## ID4-associated proteins from cross-linked mouse Comma-Dβ mammary epithelial cells compared with an IgG control pull-down

ID4 is a helix-loop-helix protein that lacks a DNA-binding domain. It acts by pairing with E-protein transcription factors such as E2A and HEB and keeping them from binding DNA, and it is restricted to the basal lineage of the mammary gland. Mouse Comma-Dβ mammary epithelial cells were cross-linked so that proteins stay attached to chromatin, and ID4 was immunoprecipitated with an antibody and digested on the beads. Pull-downs with non-specific IgG served as the background control.

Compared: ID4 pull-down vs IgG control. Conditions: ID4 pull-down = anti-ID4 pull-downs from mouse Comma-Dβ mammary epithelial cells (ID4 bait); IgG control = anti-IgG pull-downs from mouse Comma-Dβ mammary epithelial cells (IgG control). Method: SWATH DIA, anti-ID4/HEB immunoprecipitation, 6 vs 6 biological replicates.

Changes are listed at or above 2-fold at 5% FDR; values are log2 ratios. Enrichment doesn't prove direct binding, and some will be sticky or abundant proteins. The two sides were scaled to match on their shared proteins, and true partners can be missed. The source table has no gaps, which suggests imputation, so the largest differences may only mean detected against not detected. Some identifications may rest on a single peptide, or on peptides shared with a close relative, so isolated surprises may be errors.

Of 712 proteins compared, 35 were enriched.

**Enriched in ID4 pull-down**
  Id4; +5.2, 6/6 agree
  Sf3a2; +2.5, 6/6 agree
  Amotl2; +2.5, 6/6 agree
  Rnps1; +2.4, 5/6 agree
  Lpp; +2.3, 6/6 agree
  Sf3b4; +2.3, 6/6 agree
  Fbxo28; +2.2, 6/6 agree
  Clpx; +2.0, 6/6 agree
  Pes1; +1.9, 6/6 agree
  Sf3b6; +1.7, 6/6 agree
  Tcf12; +1.7, 6/6 agree
  Khsrp; +1.6, 6/6 agree
  Snrnp40; +1.6, 6/6 agree
  Smarcc2; +1.5, 5/6 agree
  Rbm26; +1.5, 5/6 agree
  Pabpn1; +1.4, 6/6 agree
  Sf3b1; +1.4, 6/6 agree
  Eftud2; +1.4, 6/6 agree
  Mcm7; +1.4, 6/6 agree
  Alyref; +1.3, 5/6 agree
  Trim28; +1.3, 6/6 agree
  Fubp1; +1.3, 6/6 agree
  Rbbp7; +1.2, 6/6 agree
  Dhx15; +1.2, 6/6 agree
  Sf3a1; +1.2, 6/6 agree
  U2af2; +1.2, 6/6 agree
  Snrpa1; +1.2, 6/6 agree
  Ewsr1; +1.2, 6/6 agree
  Snrpn; +1.1, 6/6 agree
  Abcf1; +1.1, 6/6 agree
  Luc7l; +1.1, 6/6 agree
  Prpf19; +1.1, 6/6 agree
  Rpl39; +1.0, 5/6 agree
  Ddx39a; +1.0, 5/6 agree
  Ppfibp1; +1.0, 5/6 agree

Apart from ID4 itself, the enriched set includes Tcf12, the gene for HEB, which fits ID4 binding E proteins. Many other enriched proteins are core splicing and mRNA-processing factors (SF3A and SF3B subunits, U2AF2, EFTUD2, PRPF19) or chromatin proteins (SMARCC2, TRIM28, RBBP7). Because the cells were cross-linked, such proteins may have been pulled down together with chromatin rather than by binding ID4 directly. The six replicates per group all come from one cell line, as two batches of three run about six months apart that pool differentiated and undifferentiated cells, so they are not independent biological sources.